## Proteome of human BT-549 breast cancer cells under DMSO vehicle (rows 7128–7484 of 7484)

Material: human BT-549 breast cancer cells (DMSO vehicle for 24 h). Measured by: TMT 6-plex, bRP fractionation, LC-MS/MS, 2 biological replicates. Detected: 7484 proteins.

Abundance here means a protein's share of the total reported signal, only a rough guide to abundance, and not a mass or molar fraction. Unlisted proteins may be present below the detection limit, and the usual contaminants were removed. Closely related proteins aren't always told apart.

rank	gene	abundance (ppm)
7128	LHX2	5.4
7129	C6orf120	5.3
7130	HCN4	5.3
7131	MAST3	5.3
7132	ESPL1	5.3
7133	TREX1	5.3
7134	PIAS2	5.3
7135	PLCXD1	5.3
7136	PSG3	5.3
7137	MFAP2	5.3
7138	PAAT	5.2
7139	CEP57	5.2
7140	PPOX	5.2
7141	FBXO33	5.2
7142	DOCK4	5.2
7143	BRIP1	5.2
7144	PDE7B	5.2
7145	THAP4	5.2
7146	RNASET2	5.2
7147	KLHL15	5.2
7148	TRIM35	5.2
7149	TPST1	5.1
7150	CILK1	5.1
7151	CENPQ	5.1
7152	LIAT1	5.1
7153	NEK3	5.1
7154	ZNF316	5.1
7155	FIRRM	5.1
7156	NARF	5.1
7157	TXNDC11	5.1
7158	LRMDA	5.1
7159	ELF1	5.1
7160	EPM2AIP1	5.1
7161	BLOC1S5	5
7162	TRERF1	5
7163	BARD1	5
7164	INPP5B	5
7165	ZHX3	5
7166	SLC27A3	5
7167	DNAJC6	5
7168	USP30	5
7169	SCD5	5
7170	RNF135	5
7171	CCDC174	5
7172	ITFG2	5
7173	AP1S2	4.9
7174	MEGF8	4.9
7175	SIX4	4.9
7176	PPM1H	4.9
7177	DTNB	4.9
7178	XYLT1	4.9
7179	SUPT20H	4.8
7180	CYLD	4.8
7181	DACH1	4.8
7182	FDX2	4.8
7183	TP53INP2	4.8
7184	SENP7	4.8
7185	RAD51AP1	4.8
7186	ADCY6	4.8
7187	SPTY2D1	4.8
7188	TRAM2	4.7
7189	NHS	4.7
7190	SPATA33	4.7
7191	ADAM22	4.7
7192	ZBTB3	4.7
7193	TMEM102	4.7
7194	ZNF516	4.7
7195	DEPDC5	4.7
7196	RADIL	4.7
7197	PCDH20	4.6
7198	C2CD2L	4.6
7199	CARMIL2	4.6
7200	OAS3	4.6
7201	NFKBIE	4.6
7202	MROH1	4.6
7203	BLTP3A	4.6
7204	CGREF1	4.6
7205	PLPP6	4.6
7206	ZNF669	4.5
7207	TMEM248	4.5
7208	ZNF598	4.5
7209	STYX	4.5
7210	PSMC3IP	4.5
7211	CP	4.5
7212	CD82	4.5
7213	SPIN2B	4.5
7214	FGGY	4.4
7215	SPEG	4.4
7216	MAPKAPK3	4.4
7217	DTWD1	4.4
7218	FBXO38	4.4
7219	USB1	4.4
7220	DPP8	4.4
7221	COL10A1	4.4
7222	FBXW8	4.4
7223	FBXO46	4.4
7224	PUS7L	4.3
7225	PGK2	4.3
7226	ZNF22	4.3
7227	ATF1	4.3
7228	PTOV1	4.3
7229	JMJD4	4.3
7230	HSPB6	4.3
7231	C8orf88	4.3
7232	MSMO1	4.3
7233	TOR2A	4.3
7234	CMTM6	4.2
7235	SLC15A4	4.2
7236	SCNM1	4.2
7237	PPTC7	4.2
7238	ZBTB14	4.2
7239	ABHD13	4.2
7240	RAD9A	4.2
7241	FAM20C	4.2
7242	SLX4	4.2
7243	LSM11	4.1
7244	TFPT	4.1
7245	DENND5B	4.1
7246	HMGA2	4.1
7247	PACC1	4.1
7248	SNTB1	4.1
7249	ZKSCAN8	4.1
7250	ZNF655	4.1
7251	TAF12	4.1
7252	SIGIRR	4.1
7253	PCTP	4.1
7254	SIAE	4.1
7255	PWWP2A	4
7256	KBTBD7	4
7257	ABCA2	4
7258	MBLAC1	4
7259	LCMT2	4
7260	CLN6	4
7261	DNAAF9	4
7262	OCC1	4
7263	SIAH1	4
7264	GTPBP3	4
7265	HSF4	4
7266	COX8A	4
7267	NPB	3.9
7268	BACH1	3.9
7269	PRR11	3.9
7270	DCAF12	3.9
7271	IRX5	3.9
7272	ANO8	3.9
7273	SDCCAG8	3.8
7274	POT1	3.8
7275	PDZRN3	3.8
7276	ANKS3	3.8
7277	SELENOK	3.7
7278	SATB2	3.7
7279	ADAMTS2	3.7
7280	PROCR	3.7
7281	MT-ND4	3.6
7282	KCNQ5	3.6
7283	GJC1	3.6
7284	GBA2	3.6
7285	TSR3	3.6
7286	MALSU1	3.6
7287	ADAM19	3.6
7288	PPP1R9A	3.6
7289	SKA1	3.5
7290	NINL	3.5
7291	SGCB	3.5
7292	TUBAL3	3.5
7293	ARV1	3.5
7294	TNK2	3.5
7295	SELENOM	3.5
7296	SRRM3	3.5
7297	COQ3	3.4
7298	DDX11	3.4
7299	TMEM222	3.4
7300	RPP25L	3.4
7301	CENPK	3.4
7302	FAM117B	3.3
7303	PRDM15	3.3
7304	ZDHHC18	3.3
7305	BRCA2	3.3
7306	CUEDC1	3.3
7307	SIRT3	3.3
7308	ASB9	3.3
7309	C9orf85	3.3
7310	INPP5A	3.2
7311	IGFBP7	3.2
7312	ACOT4	3.2
7313	PRKD2	3.2
7314	GPATCH2L	3.2
7315	SLC18B1	3.1
7316	ZNF696	3.1
7317	VKORC1L1	3.1
7318	SAV1	3.1
7319	HOXC11	3.1
7320	NBEAL2	3.1
7321	ANXA2R	3.1
7322	SLC26A6	3.1
7323	ZNF608	3.1
7324	SREBF2	3.1
7325	OTUB2	3
7326	KLHDC10	3
7327	PPDPF	3
7328	ZNF813	3
7329	CAPN15	3
7330	PTPRE	2.9
7331	IFNAR1	2.9
7332	TIAM1	2.9
7333	DGKD	2.9
7334	TNIP2	2.9
7335	SLC25A28	2.9
7336	SPRED2	2.8
7337	HTR2A	2.8
7338	RNF41	2.8
7339	SUN2	2.8
7340	BAZ2B	2.8
7341	AEBP2	2.8
7342	B3GNT9	2.7
7343	RUBCN	2.7
7344	PLEKHO1	2.7
7345	TTYH2	2.7
7346	CDKN2D	2.7
7347	CTU1	2.7
7348	MAP3K1	2.7
7349	HSPBAP1	2.6
7350	GYPC	2.6
7351	IMPACT	2.6
7352	ZNF768	2.6
7353	MED11	2.6
7354	SGSM2	2.6
7355	PRR14	2.6
7356	FLNA	2.6
7357	CERS5	2.6
7358	CTAGE15	2.6
7359	THEMIS2	2.6
7360	ARMCX2	2.6
7361	ATXN7L3	2.5
7362	KCTD20	2.5
7363	DCBLD1	2.5
7364	MCRIP2	2.5
7365	TK2	2.5
7366	NTN1	2.5
7367	CNIH4	2.4
7368	ITPRID2	2.4
7369	NEK4	2.4
7370	PLXNA3	2.4
7371	CD81	2.4
7372	SEMA5B	2.4
7373	CFD	2.4
7374	EFNB2	2.3
7375	SAMD9	2.3
7376	MAP7	2.3
7377	PRICKLE3	2.3
7378	KMT2C	2.3
7379	VPS37B	2.3
7380	ZBTB9	2.2
7381	LMBR1	2.2
7382	TRMT44	2.2
7383	SLC19A3	2.2
7384	KIF18B	2.2
7385	INAFM1	2.2
7386	CENPN	2.1
7387	CARD10	2.1
7388	ZNF808	2.1
7389	FRS2	2.1
7390	MAP3K11	2.1
7391	CCDC28A	2
7392	NPRL3	2
7393	CCDC107	2
7394	HDAC5	2
7395	TMEFF2	2
7396	ZNF264	1.9
7397	TMEM134	1.9
7398	DYNC2I1	1.9
7399	ZFYVE27	1.9
7400	PYGO1	1.9
7401	PPCDC	1.8
7402	SSBP2	1.8
7403	RPGR	1.8
7404	MLLT6	1.8
7405	ANKMY2	1.8
7406	ARID3A	1.8
7407	NKAPD1	1.8
7408	SLCO3A1	1.7
7409	CCSER2	1.7
7410	ZNF646	1.7
7411	MARCHF7	1.7
7412	GNPTG	1.7
7413	ZBTB7A	1.7
7414	FBXO21	1.6
7415	YAF2	1.6
7416	PDP2	1.6
7417	CEP120	1.6
7418	EYA4	1.6
7419	ZNF484	1.6
7420	DOT1L	1.6
7421	LCP1	1.5
7422	WASH6P	1.5
7423	SCAP	1.5
7424	S1PR1	1.5
7425	RHBDD3	1.5
7426	ZNRF3	1.5
7427	WBP1L	1.4
7428	TSKU	1.4
7429	YBX2	1.4
7430	LNX2	1.4
7431	ENGASE	1.4
7432	ESPNL	1.4
7433	KMT2B	1.4
7434	ARHGAP6	1.3
7435	DTX3	1.3
7436	PPP1R11	1.2
7437	TNRC6C	1.2
7438	INAVA	1.1
7439	FOXM1	1.1
7440	MVB12B	1.1
7441	REPIN1	1.1
7442	HMGXB3	1.1
7443	PTRH1	1.1
7444	ZNF672	1
7445	BBS10	1
7446	RIOK3	1
7447	FBXO10	1
7448	AMD1	1
7449	FBH1	1
7450	BAIAP2L1	0.99
7451	FBXO31	0.97
7452	INVS	0.94
7453	SYNGR3	0.93
7454	WDR87	0.92
7455	GDE1	0.91
7456	THAP3	0.87
7457	ZBTB17	0.86
7458	PTPN18	0.86
7459	FBXL7	0.86
7460	ATP5MJ	0.86
7461	FGFRL1	0.85
7462	SMAD6	0.83
7463	MINDY1	0.76
7464	VARS2	0.75
7465	PIP5KL1	0.75
7466	SLC36A1	0.74
7467	DMAC1	0.68
7468	ZNF414	0.67
7469	SMAD7	0.67
7470	FAM210B	0.66
7471	KCTD11	0.64
7472	PLEKHM1	0.59
7473	NTN4	0.57
7474	PTGER4	0.56
7475	LARP1B	0.56
7476	N4BP2	0.53
7477	SLC7A6	0.49
7478	ASPHD1	0.43
7479	RESF1	0.4
7480	B4GALNT4	0.4
7481	MINDY4	0.34
7482	TOB2	0.3
7483	SETBP1	0.27
7484	MGARP	0.18